## Sus scrofa RWDD4 RWD domain containing 4

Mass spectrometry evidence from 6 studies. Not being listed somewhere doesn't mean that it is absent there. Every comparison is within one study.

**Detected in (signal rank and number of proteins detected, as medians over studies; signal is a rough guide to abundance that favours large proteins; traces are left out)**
pancreas [no. 2100 of 6500 (2 studies, 1900 to 2300)]
pancreatic ductal organoids [no. 3000 of 8300 (1 study)]
liver [no. 3500 of 5600 (1 study)]
longissimus dorsi muscle [no. 3400 of 5100 (1 study)]

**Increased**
6 months vs 0 months old, small-body Lijiang pigs [longissimus dorsi muscle of small-body Lijiang pigs]: 1.7-fold (n=3)

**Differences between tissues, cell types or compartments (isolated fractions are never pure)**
jejunum vs proximal colon [gastrointestinal mucus of adult pig]: 1.3-fold lower (n=3)